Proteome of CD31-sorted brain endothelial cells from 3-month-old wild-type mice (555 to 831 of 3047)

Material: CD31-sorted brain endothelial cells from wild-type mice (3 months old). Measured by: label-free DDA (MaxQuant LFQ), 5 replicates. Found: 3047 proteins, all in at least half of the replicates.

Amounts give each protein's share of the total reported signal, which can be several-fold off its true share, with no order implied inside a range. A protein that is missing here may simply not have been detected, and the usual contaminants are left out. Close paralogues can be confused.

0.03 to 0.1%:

| gene | protein id | name |
| --- | --- | --- |
| Abhd14b | Q8VCR7 | Putative protein-lysine deacylase ABHD14B |
| Add1 | Q9QYC0 | Alpha-adducin |
| Aldh3a2 | P47740 | Aldehyde dehydrogenase family 3 member A2 |
| Alyref/Alyref2 | O08583 | THO complex subunit 4 |
| Ap1g1 | P22892 | AP-1 complex subunit gamma-1 |
| Ap2a1 | P17426 | AP-2 complex subunit alpha-1 |
| Apmap | Q9D7N9 | Adipocyte plasma membrane-associated protein |
| Aqp1 | Q02013 | Aquaporin-1 |
| Arpc1b | Q9WV32 | Actin-related protein 2/3 complex subunit 1B |
| Arpc2 | Q9CVB6 | Actin-related protein 2/3 complex subunit 2 |
| Arpc3 | Q9JM76 | Actin-related protein 2/3 complex subunit 3 |
| Atp2b2 | Q9R0K7 | Plasma membrane calcium-transporting ATPase 2 |
| Atp6v1b2 | P62814 | V-type proton ATPase subunit B, brain isoform |
| Atp6v1e1 | P50518 | V-type proton ATPase subunit E 1 |
| Bclaf1 | Q8K019 | Bcl-2-associated transcription factor 1 |
| Cast | P51125 | Calpastatin |
| Chchd6 | Q91VN4 | MICOS complex subunit Mic25 |
| Ckmt1 | P30275 | Creatine kinase U-type, mitochondrial |
| Clta | O08585 | Clathrin light chain A |
| Copb2 | O55029 | Coatomer subunit beta' |
| Cox7a2 | P48771 | Cytochrome c oxidase subunit 7A2, mitochondrial |
| Dars1 | Q922B2 | Aspartate--tRNA ligase, cytoplasmic |
| Dbt | P53395 | Lipoamide acyltransferase component of branched-chain alpha-keto acid dehydrogenase complex, mitochondrial |
| Dctn1 | O08788 | Dynactin subunit 1 |
| Dctn2 | Q99KJ8 | Dynactin subunit 2 |
| Ddb1 | Q3U1J4 | DNA damage-binding protein 1 |
| Dnajc3 | Q91YW3 | DnaJ homolog subfamily C member 3 |
| Dnm2 | P39054 | Dynamin-2 |
| Dnpep | Q9Z2W0 | Aspartyl aminopeptidase |
| Dock9 | Q8BIK4 | Dedicator of cytokinesis protein 9 |
| Eftud2 | O08810 | 116 kDa U5 small nuclear ribonucleoprotein component |
| Eml2 | Q7TNG5 | Echinoderm microtubule-associated protein-like 2 |
| Entpd1 | P55772 | Ectonucleoside triphosphate diphosphohydrolase 1 |
| Eprs1 | Q8CGC7 | Bifunctional glutamate/proline--tRNA ligase |
| Fam162a | Q9D6U8 | Protein FAM162A |
| Fis1 | Q9CQ92 | Mitochondrial fission 1 protein |
| Fkbp4 | P30416 | Peptidyl-prolyl cis-trans isomerase FKBP4 |
| Gnas | Q6R0H7 | Guanine nucleotide-binding protein G(s) subunit alpha isoforms XLas |
| H3c2 | P84228 | Histone H3.2 |
| Hmgb2 | P30681 | High mobility group protein B2 |
| Hmgcs2 | P54869 | Hydroxymethylglutaryl-CoA synthase, mitochondrial |
| Hnrnpr | Q8VHM5 | Heterogeneous nuclear ribonucleoprotein Q |
| Hsd17b12 | O70503 | Very-long-chain 3-oxoacyl-CoA reductase |
| Lap3 | Q9CPY7 | Cytosol aminopeptidase |
| Manf | Q9CXI5 | Mesencephalic astrocyte-derived neurotrophic factor |
| Mccc1 | Q99MR8 | Methylcrotonoyl-CoA carboxylase subunit alpha, mitochondrial |
| Mecp2 | Q9Z2D6 | Methyl-CpG-binding protein 2 |
| Ndufa12 | Q7TMF3 | NADH dehydrogenase [ubiquinone] 1 alpha subcomplex subunit 12 |
| Ndufa13 | Q9ERS2 | NADH dehydrogenase [ubiquinone] 1 alpha subcomplex subunit 13 |
| Ndufa7 | Q9Z1P6 | NADH dehydrogenase [ubiquinone] 1 alpha subcomplex subunit 7 |
| Ndufs4 | Q9CXZ1 | NADH dehydrogenase [ubiquinone] iron-sulfur protein 4, mitochondrial |
| Ndufs5 | Q99LY9 | NADH dehydrogenase [ubiquinone] iron-sulfur protein 5 |
| Ndufs7 | Q9DC70 | NADH dehydrogenase [ubiquinone] iron-sulfur protein 7, mitochondrial |
| Nos3 | P70313 | Nitric oxide synthase 3 |
| Nup85 | Q8R480 | Nuclear pore complex protein Nup85 |
| Pa2g4 | P50580 | Proliferation-associated protein 2G4 |
| Palm | Q9Z0P4 | Paralemmin-1 |
| Pfkp | Q9WUA3 | ATP-dependent 6-phosphofructokinase, platelet type |
| Pgd | Q9DCD0 | 6-phosphogluconate dehydrogenase, decarboxylating |
| Pnp | P23492 | Purine nucleoside phosphorylase |
| Prpf19 | Q99KP6 | Pre-mRNA-processing factor 19 |
| Prpf8 | Q99PV0 | Pre-mRNA-processing-splicing factor 8 |
| Psmd2 | Q8VDM4 | 26S proteasome non-ATPase regulatory subunit 2 |
| Ptbp1 | P17225 | Polypyrimidine tract-binding protein 1 |
| Ptgr3 | Q8BGC4 | Prostaglandin reductase-3 |
| Pygm | Q9WUB3 | Glycogen phosphorylase, muscle form |
| Rab10 | P61027 | Ras-related protein Rab-10 |
| Rab1b | Q9D1G1 | Ras-related protein Rab-1B |
| Rab5c | P35278 | Ras-related protein Rab-5C |
| Rbm3 | O89086 | RNA-binding protein 3 |
| Rpl12 | P35979 | Large ribosomal subunit protein uL11 |
| Rpl14 | Q9CR57 | Large ribosomal subunit protein eL14 |
| Rpl17 | Q9CPR4 | Large ribosomal subunit protein uL22 |
| Rpl18a | P62717 | Large ribosomal subunit protein eL20 |
| Rpl19 | P84099 | Large ribosomal subunit protein eL19 |
| Rpl27 | P61358 | Large ribosomal subunit protein eL27 |
| Rpl34 | Q9D1R9 | Large ribosomal subunit protein eL34 |
| Rplp1 | P47955 | Large ribosomal subunit protein P1 |
| Rps17 | P63276 | Small ribosomal subunit protein eS17 |
| Rps26 | P62855 | Small ribosomal subunit protein eS26 |
| Rtn1 | Q8K0T0 | Reticulon-1 |
| Samhd1 | Q60710 | Deoxynucleoside triphosphate triphosphohydrolase SAMHD1 |
| Samm50 | Q8BGH2 | Sorting and assembly machinery component 50 homolog |
| Scp2 | P32020 | Sterol carrier protein 2 |
| Sf3b1 | Q99NB9 | Splicing factor 3B subunit 1 |
| Sf3b3 | Q921M3 | Splicing factor 3B subunit 3 |
| Srsf7 | Q8BL97 | Serine/arginine-rich splicing factor 7 |
| St13 | Q99L47 | Hsc70-interacting protein |
| Stk39 | Q9Z1W9 | STE20/SPS1-related proline-alanine-rich protein kinase |
| Sypl1 | O09117 | Synaptophysin-like protein 1 |
| Tf | Q921I1 | Serotransferrin |
| Tjp2 | Q9Z0U1 | Tight junction protein 2 |
| Trim28 | Q62318 | Transcription intermediary factor 1-beta |
| Ube2n | P61089 | Ubiquitin-conjugating enzyme E2 N |
| Uso1 | Q9Z1Z0 | General vesicular transport factor p115 |

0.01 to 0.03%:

| symbol | protein id | name |
| --- | --- | --- |
| Abcg2 | Q7TMS5 | Broad substrate specificity ATP-binding cassette transporter ABCG2 |
| Abhd12 | Q99LR1 | Lysophosphatidylserine lipase ABHD12 |
| Ablim1 | Q8K4G5 | Actin-binding LIM protein 1 |
| Acly | Q91V92 | ATP-citrate synthase |
| Aco1 | P28271 | Cytoplasmic aconitate hydratase |
| Acot13 | Q9CQR4 | Acyl-coenzyme A thioesterase 13 |
| Acot2 | Q9QYR9 | Acyl-coenzyme A thioesterase 2, mitochondrial |
| Acss1 | Q99NB1 | Acetyl-coenzyme A synthetase 2-like, mitochondrial |
| Acta2/Actg2 | P62737 | Actin, aortic smooth muscle |
| Actr2 | P61161 | Actin-related protein 2 |
| Adk | P55264 | Adenosine kinase |
| Afdn | Q9QZQ1 | Afadin |
| Ahcyl1 | Q80SW1 | S-adenosylhomocysteine hydrolase-like protein 1 |
| Ak1 | Q9R0Y5 | Adenylate kinase isoenzyme 1 |
| Ak2 | Q9WTP6 | Adenylate kinase 2, mitochondrial |
| Aldoc | P05063 | Fructose-bisphosphate aldolase C |
| Anxa11 | P97384 | Annexin A11 |
| Aoc3 | O70423 | Amine oxidase [copper-containing] 3 |
| Arpc4 | P59999 | Actin-related protein 2/3 complex subunit 4 |
| Atp1b3 | P97370 | Sodium/potassium-transporting ATPase subunit beta-3 |
| Auh | Q9JLZ3 | Methylglutaconyl-CoA hydratase, mitochondrial |
| B2m | P01887 | Beta-2-microglobulin |
| Bpnt1 | Q9Z0S1 | 3'(2'),5'-bisphosphate nucleotidase 1 |
| Cab39l | Q9DB16 | Calcium-binding protein 39-like |
| Capza2 | P47754 | F-actin-capping protein subunit alpha-2 |
| Cavin3 | Q91VJ2 | Caveolae-associated protein 3 |
| Ccdc47 | Q9D024 | PAT complex subunit CCDC47 |
| Cd2ap | Q9JLQ0 | CD2-associated protein |
| Cdh5 | P55284 | Cadherin-5 |
| Clybl | Q8R4N0 | Citramalyl-CoA lyase, mitochondrial |
| Cnbp | P53996 | CCHC-type zinc finger nucleic acid binding protein |
| Cox7c | P17665 | Cytochrome c oxidase subunit 7C, mitochondrial |
| Crocc | Q8CJ40 | Rootletin |
| Cryab | P23927 | Alpha-crystallin B chain |
| Ctsz | Q9WUU7 | Cathepsin Z |
| Cyp2d22 | Q9JKY7 | Cytochrome P450 |
| Dbnl | Q62418 | Drebrin-like protein |
| Ddah1 | Q9CWS0 | N(G),N(G)-dimethylarginine dimethylaminohydrolase 1 |
| Ddc | O88533 | Aromatic-L-amino-acid decarboxylase |
| Ddx17 | Q501J6 | Probable ATP-dependent RNA helicase DDX17 |
| Ddx39b | Q9Z1N5 | Spliceosome RNA helicase Ddx39b |
| Dhrs1 | Q99L04 | Dehydrogenase/reductase SDR family member 1 |
| Dhx15 | O35286 | ATP-dependent RNA helicase DHX15 |
| Eef1b | O70251 | Elongation factor 1-beta |
| Eif3a | P23116 | Eukaryotic translation initiation factor 3 subunit A |
| Emc1 | Q8C7X2 | ER membrane protein complex subunit 1 |
| Endod1 | Q8C522 | Endonuclease domain-containing 1 protein |
| Enpep | P16406 | Glutamyl aminopeptidase |
| Eogt | Q8BYW9 | EGF domain-specific O-linked N-acetylglucosamine transferase |
| Epb41l2 | O70318 | Band 4.1-like protein 2 |
| Erh | P84089 | Enhancer of rudimentary homolog |
| Esd | Q9R0P3 | S-formylglutathione hydrolase |
| Fcgrt | Q61559 | IgG receptor FcRn large subunit p51 |
| Fkbp1a | P26883 | Peptidyl-prolyl cis-trans isomerase FKBP1A |
| Fkbp2 | P45878 | Peptidyl-prolyl cis-trans isomerase FKBP2 |
| Fubp1 | Q91WJ8 | Far upstream element-binding protein 1 |
| Fus | P56959 | RNA-binding protein FUS |
| Gaa | P70699 | Lysosomal alpha-glucosidase |
| Gfap | P03995 | Glial fibrillary acidic protein |
| Gls | D3Z7P3 | Glutaminase kidney isoform, mitochondrial |
| Gng12 | Q9DAS9 | Guanine nucleotide-binding protein G(I)/G(S)/G(O) subunit gamma-12 |
| Gng5 | Q80SZ7 | Guanine nucleotide-binding protein G(I)/G(S)/G(O) subunit gamma-5 |
| Gpx4 | O70325 | Phospholipid hydroperoxide glutathione peroxidase GPX4 |
| Grhpr | Q91Z53 | Glyoxylate reductase/hydroxypyruvate reductase |
| Gsr | P47791 | Glutathione reductase, mitochondrial |
| Gstm2 | P15626 | Glutathione S-transferase Mu 2 |
| H2az2/H2az1 | Q3THW5 | Histone H2A.V |
| Hibadh | Q99L13 | 3-hydroxyisobutyrate dehydrogenase, mitochondrial |
| Hip1 | Q8VD75 | Huntingtin-interacting protein 1 |
| Hnrnpa0 | Q9CX86 | Heterogeneous nuclear ribonucleoprotein A0 |
| Hnrnpab | Q99020 | Heterogeneous nuclear ribonucleoprotein A/B |
| Hsph1 | Q61699 | Heat shock protein 105 kDa |
| Ilf3 | Q9Z1X4 | Interleukin enhancer-binding factor 3 |
| Itpr1 | P11881 | Inositol 1,4,5-trisphosphate-gated calcium channel ITPR1 |
| Jcad | Q5DTX6 | Junctional cadherin 5-associated protein |
| Jup | Q02257 | Junction plakoglobin |
| Kgd4 | Q9CQX8 | Alpha-ketoglutarate dehydrogenase component 4 |
| Khdrbs1 | Q60749 | KH domain-containing, RNA-binding, signal transduction-associated protein 1 |
| Lamp1 | P11438 | Lysosome-associated membrane glycoprotein 1 |
| Lcp1 | Q61233 | Plastin-2 |
| Lima1 | Q9ERG0 | LIM domain and actin-binding protein 1 |
| Lman1 | Q9D0F3 | Protein ERGIC-53 |
| Lman2 | Q9DBH5 | Vesicular integral-membrane protein VIP36 |
| Lpp | Q8BFW7 | Lipoma-preferred partner homolog |
| Lrrc59 | Q922Q8 | Leucine-rich repeat-containing protein 59 |
| Map1b | P14873 | Microtubule-associated protein 1B |
| Mapk3 | Q63844 | Mitogen-activated protein kinase 3 |
| Mtch1 | Q791T5 | Mitochondrial carrier homolog 1 |
| Myh14 | Q6URW6 | Myosin-14 |
| Myl12b | Q3THE2 | Myosin regulatory light chain 12B |
| Myo1c | Q9WTI7 | Unconventional myosin-Ic |
| Naxd | Q9CZ42 | ATP-dependent (S)-NAD(P)H-hydrate dehydratase |
| Naxe | Q8K4Z3 | NAD(P)H-hydrate epimerase |
| Ndrg2 | Q9QYG0 | Protein NDRG2 |
| Ndufa5 | Q9CPP6 | NADH dehydrogenase [ubiquinone] 1 alpha subcomplex subunit 5 |
| Ndufb11 | O09111 | NADH dehydrogenase [ubiquinone] 1 beta subcomplex subunit 11, mitochondrial |
| Ndufb5 | Q9CQH3 | NADH dehydrogenase [ubiquinone] 1 beta subcomplex subunit 5, mitochondrial |
| Ndufb7 | Q9CR61 | NADH dehydrogenase [ubiquinone] 1 beta subcomplex subunit 7 |
| Ndufb8 | Q9D6J5 | NADH dehydrogenase [ubiquinone] 1 beta subcomplex subunit 8, mitochondrial |
| Ndufb9 | Q9CQJ8 | NADH dehydrogenase [ubiquinone] 1 beta subcomplex subunit 9 |
| Ndufc2 | Q9CQ54 | NADH dehydrogenase [ubiquinone] 1 subunit C2 |
| Nsfl1c | Q9CZ44 | NSFL1 cofactor p47 |
| Nudc | O35685 | Nuclear migration protein nudC |
| Nup93 | Q8BJ71 | Nuclear pore complex protein Nup93 |
| Ociad2 | Q9D8W7 | OCIA domain-containing protein 2 |
| Ogdhl | E9Q7L0 | 2-oxoglutarate dehydrogenase-like, mitochondrial |
| Pabpc1 | P29341 | Polyadenylate-binding protein 1 |
| Pacsin2 | Q9WVE8 | Protein kinase C and casein kinase substrate in neurons protein 2 |
| Palmd | Q9JHU2 | Palmdelphin |
| Pea15 | Q62048 | Astrocytic phosphoprotein PEA-15 |
| Pfkl | P12382 | ATP-dependent 6-phosphofructokinase, liver type |
| Pgls | Q9CQ60 | 6-phosphogluconolactonase |
| Pgm1 | Q9D0F9 | Phosphoglucomutase-1 |
| Pgm2 | Q7TSV4 | Phosphopentomutase |
| Picalm | Q7M6Y3 | Phosphatidylinositol-binding clathrin assembly protein |
| Plin3 | Q9DBG5 | Perilipin-3 |
| Ppa2 | Q91VM9 | Inorganic pyrophosphatase 2, mitochondrial |
| Ppid | Q9CR16 | Peptidyl-prolyl cis-trans isomerase D |
| Psip1 | Q99JF8 | PC4 and SFRS1-interacting protein |
| Psma3 | O70435 | Proteasome subunit alpha type-3 |
| Psma5 | Q9Z2U1 | Proteasome subunit alpha type-5 |
| Psma6 | Q9QUM9 | Proteasome subunit alpha type-6 |
| Psma7 | Q9Z2U0 | Proteasome subunit alpha type-7 |
| Psmb1 | O09061 | Proteasome subunit beta type-1 |
| Ptges3 | Q9R0Q7 | Prostaglandin E synthase 3 |
| Qdpr | Q8BVI4 | Dihydropteridine reductase |
| Rasip1 | Q3U0S6 | Ras-interacting protein 1 |
| Rpl22 | P67984 | Large ribosomal subunit protein eL22 |
| Rpl23 | P62830 | Large ribosomal subunit protein uL14 |
| Rpl27a | P14115 | Large ribosomal subunit protein uL15 |
| Rpl29 | P47915 | Large ribosomal subunit protein eL29 |
| Rpl30 | P62889 | Large ribosomal subunit protein eL30 |
| Rpl35a | O55142 | Large ribosomal subunit protein eL33 |
| Rpl37a | P61514 | Large ribosomal subunit protein eL43 |
| Rps10 | P63325 | Small ribosomal subunit protein eS10 |
| Rps12 | P63323 | Small ribosomal subunit protein eS12 |
| Rps21 | Q9CQR2 | Small ribosomal subunit protein eS21 |
| Rps28 | P62858 | Small ribosomal subunit protein eS28 |
| Rps6 | P62754 | Small ribosomal subunit protein eS6 |
| Rras | P10833 | Ras-related protein R-Ras |
| Rtn3 | Q9ES97 | Reticulon-3 |
| Ruvbl1 | P60122 | RuvB-like 1 |
| Ruvbl2 | Q9WTM5 | RuvB-like 2 |
| S100a13 | P97352 | Protein S100-A13 |
| Safb | D3YXK2 | Scaffold attachment factor B1 |
| Scamp1 | Q8K021 | Secretory carrier-associated membrane protein 1 |
| Septin8 | Q8CHH9 | Septin-8 |
| Set | Q9EQU5 | Protein SET |
| Sh3bgrl | Q9JJU8 | Adapter Sh3bgrl |
| Slc25a1 | Q8JZU2 | Tricarboxylate transport protein, mitochondrial |
| Slc25a13 | Q9QXX4 | Electrogenic aspartate/glutamate antiporter SLC25A13, mitochondrial |
| Slc25a18 | Q9DB41 | Mitochondrial glutamate carrier 2 |
| Slc6a11 | P31650 | Sodium- and chloride-dependent GABA transporter 3 |
| Smc1a | Q9CU62 | Structural maintenance of chromosomes protein 1A |
| Snrnp200 | Q6P4T2 | U5 small nuclear ribonucleoprotein 200 kDa helicase |
| Snrpd2 | P62317 | Small nuclear ribonucleoprotein Sm D2 |
| Srsf2 | Q62093 | Serine/arginine-rich splicing factor 2 |
| Ssb | P32067 | Lupus La protein homolog |
| Ssr4 | Q62186 | Translocon-associated protein subunit delta |
| Stom | P54116 | Stomatin |
| Stoml2 | Q99JB2 | Stomatin-like protein 2, mitochondrial |
| Stxbp1 | O08599 | Syntaxin-binding protein 1 |
| Synm | Q70IV5 | Synemin |
| Tecr | Q9CY27 | Very-long-chain enoyl-CoA reductase |
| Thrap3 | Q569Z6 | Thyroid hormone receptor-associated protein 3 |
| Timm13 | P62075 | Mitochondrial import inner membrane translocase subunit Tim13 |
| Tm9sf2 | P58021 | Transmembrane 9 superfamily member 2 |
| Tmed2 | Q9R0Q3 | Transmembrane emp24 domain-containing protein 2 |
| Tmed7 | D3YZZ5 | Transmembrane emp24 domain-containing protein 7 |
| Tmt1a | Q8C6B0 | Methyltransferase like 7A1 |
| Tnks1bp1 | P58871 | 182 kDa tankyrase-1-binding protein |
| Tpd52l2 | Q9CYZ2 | Tumor protein D54 |
| Trap1 | Q9CQN1 | Heat shock protein 75 kDa, mitochondrial |
| Tuba1a/Tuba3a | P68369 | Tubulin alpha-1A chain |
| Uchl1 | Q9R0P9 | Ubiquitin carboxyl-terminal hydrolase isozyme L1 |
| Uqcr10 | Q8R1I1 | Cytochrome b-c1 complex subunit 9 |
| Usp5 | P56399 | Ubiquitin carboxyl-terminal hydrolase 5 |
| Vapb | Q9QY76 | Vesicle-associated membrane protein-associated protein B |
| Vars1 | Q9Z1Q9 | Valine--tRNA ligase |
| Vps29 | Q9QZ88 | Vacuolar protein sorting-associated protein 29 |
| Vwa5a | Q99KC8 | von Willebrand factor A domain-containing protein 5A |
| Vwf | Q8CIZ8 | von Willebrand factor |